HADHA Trifunctional enzyme subunit alpha, mitochondrial, Macaca mulatta

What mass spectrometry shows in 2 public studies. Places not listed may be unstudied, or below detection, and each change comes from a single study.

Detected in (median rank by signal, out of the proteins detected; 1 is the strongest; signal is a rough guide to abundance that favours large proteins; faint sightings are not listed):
- heart  rank 73 of 3300 (1 study)
- kidney  rank 100 of 5900 (1 study)
- adrenal gland  rank 120 of 7100 (1 study)
- thymus  rank 130 of 6800 (1 study)
- liver  rank 180 of 4900 (1 study)
- pituitary gland  rank 300 of 7200 (1 study)
- stomach  rank 300 of 6600 (1 study)
- cecum  rank 320 of 6500 (1 study)
- skin of back  rank 300 of 5300 (1 study)
- ovary  rank 280 of 4400 (1 study)
- thyroid gland  rank 330 of 5000 (1 study)
- fallopian tube  rank 380 of 6400 (1 study)
- duodenum  rank 380 of 5900 (1 study)
- skeletal muscle  rank 230 of 2000 (1 study)
- aortic arch  rank 350 of 4800 (1 study)
- ileocecum  rank 380 of 5300 (1 study)
- spleen  rank 430 of 6400 (1 study)
- lung  rank 430 of 6200 (1 study)
- hypothalamus  rank 440 of 6100 (1 study)
- facial skin  rank 330 of 3400 (1 study)
- uterus  rank 410 of 4800 (1 study)
- femoral artery  rank 400 of 3500 (1 study)
- carotid artery  rank 460 of 4500 (1 study)
- pancreas  rank 530 of 5300 (1 study)
- hippocampus  rank 630 of 5800 (1 study)
- frontal pole  rank 750 of 6000 (1 study)
- superior temporal gyrus  rank 790 of 6000 (1 study)
- femoral vein  rank 660 of 3300 (1 study)
- supramarginal gyrus  rank 1000 of 6200 (1 study)
- dorsolateral prefrontal cortex  rank 640 of 1100 (1 study)
- entorhinal cortex  rank 700 of 1300 (1 study)
- primary visual cortex  rank 720 of 1200 (1 study)